**Rattus norvegicus Homeobox protein Nkx-2.1 (Nkx2-1) [P23441]**

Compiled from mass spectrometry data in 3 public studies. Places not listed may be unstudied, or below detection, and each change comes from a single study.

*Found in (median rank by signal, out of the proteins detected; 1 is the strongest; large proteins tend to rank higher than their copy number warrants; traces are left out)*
- lung [no. 3500 of 5100 (1 study)]

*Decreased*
- bronchopulmonary dysplasia model with vehicle vs sham [lungs of neonatal rats]: quantified only in Sham (n=6)
- 3 h after oleic acid vs before treatment [lung tissue of rats]: 1.8x (n=3)